Proteins co-purifying with wild-type TRIM25 versus a TRIM25-knockout control in human 293T cells 32 h after Sindbis virus infection

TRIM25 is an E3 ubiquitin ligase that restricts alphavirus replication. Wild-type TRIM25 was induced with doxycycline in a TRIM25-knockout 293T clone, and the cells were infected with Sindbis virus for 32 hours. TRIM25 was immunoprecipitated from these cells and from infected knockout cells lacking the bait.

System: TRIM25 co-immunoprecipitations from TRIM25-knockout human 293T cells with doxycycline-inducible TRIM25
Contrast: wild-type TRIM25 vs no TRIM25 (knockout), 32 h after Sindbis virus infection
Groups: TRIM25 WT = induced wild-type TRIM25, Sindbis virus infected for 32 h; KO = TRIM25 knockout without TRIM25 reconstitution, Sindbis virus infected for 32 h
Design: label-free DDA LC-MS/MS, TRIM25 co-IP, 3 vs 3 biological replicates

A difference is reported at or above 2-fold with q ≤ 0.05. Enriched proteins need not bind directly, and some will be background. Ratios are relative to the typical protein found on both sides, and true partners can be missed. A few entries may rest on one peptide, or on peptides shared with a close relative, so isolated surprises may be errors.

Of 679 proteins tested, 29 were enriched.

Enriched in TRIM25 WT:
TRIM25 (E3 ubiquitin/ISG15 ligase TRIM25); 3400-fold, 3/3 agree, q=8e-07
NME1 (Nucleoside diphosphate kinase A); 71-fold, 3/3 agree, q=7e-05
G3BP2 (Ras GTPase-activating protein-binding protein 2); 55-fold, 3/3 agree, q=2e-05
UPF1 (Regulator of nonsense transcripts 1); 42-fold, 3/3 agree, q=0.001
MRPL3 (Large ribosomal subunit protein uL3m); 11-fold, 3/3 agree, q=0.002
ZNF593 (Zinc finger protein 593); 10-fold, 3/3 agree, q=0.006
ZCCHC3 (Zinc finger CCHC domain-containing protein 3); 9.9-fold, 3/3 agree, q=0.007
DDX50 (ATP-dependent RNA helicase DDX50); 8.7-fold, 3/3 agree, q=0.01
HP1BP3 (Heterochromatin protein 1-binding protein 3); 7.3-fold, 3/3 agree, q=0.01
PFN1 (Profilin-1); 7-fold, 3/3 agree, q=0.04
HSPA9 (Stress-70 protein, mitochondrial); 6.4-fold, 3/3 agree, q=0.004
IGF2BP2 (Insulin-like growth factor 2 mRNA-binding protein 2); 6.3-fold, 3/3 agree, q=0.02
RPL32 (Large ribosomal subunit protein eL32); 6.2-fold, 3/3 agree, q=0.005
MRPL11 (Large ribosomal subunit protein uL11m); 6-fold, 3/3 agree, q=0.02
ATAD3A (ATPase family AAA domain-containing protein 3A); 5.4-fold, 3/3 agree, q=0.03
H1-10 (Histone H1.10); 5-fold, 3/3 agree, q=0.01
HSPA5 (Endoplasmic reticulum chaperone BiP); 4.8-fold, 3/3 agree, q=0.008
IGF2BP3 (Insulin-like growth factor 2 mRNA-binding protein 3); 4.4-fold, 3/3 agree, q=0.01
RPS3A (Small ribosomal subunit protein eS1); 4.1-fold, 3/3 agree, q=0.03
RPL36 (Large ribosomal subunit protein eL36); 3.7-fold, 3/3 agree, q=0.02
RPL6 (Large ribosomal subunit protein eL6); 3.7-fold, 3/3 agree, q=0.04
RPL19 (Large ribosomal subunit protein eL19); 3.6-fold, 3/3 agree, q=0.02
POLDIP2 (Polymerase delta-interacting protein 2); 3.6-fold, 3/3 agree, q=0.05
RPL27 (Large ribosomal subunit protein eL27); 3.5-fold, 3/3 agree, q=0.02
PABPC4 (Polyadenylate-binding protein 4); 3.4-fold, 3/3 agree, q=0.02
SRSF8 (Serine/arginine-rich splicing factor 8); 2.8-fold, 3/3 agree, q=0.04
NME4 (Nucleoside diphosphate kinase, mitochondrial); 2.8-fold, 3/3 agree, q=0.04
DDX5 (Probable ATP-dependent RNA helicase DDX5); 2.4-fold, 3/3 agree, q=0.04
HSPA8 (Heat shock cognate 71 kDa protein); 2.3-fold, 3/3 agree, q=0.04

NME1, G3BP2 and UPF1 are the most strongly enriched partners after the bait. The list also includes the zinc-knuckle antiviral factor ZCCHC3, two IGF2BP mRNA-binding proteins (IGF2BP2 and IGF2BP3) and chaperones such as HSPA5, HSPA8 and HSPA9. Ribosomal proteins are enriched more weakly.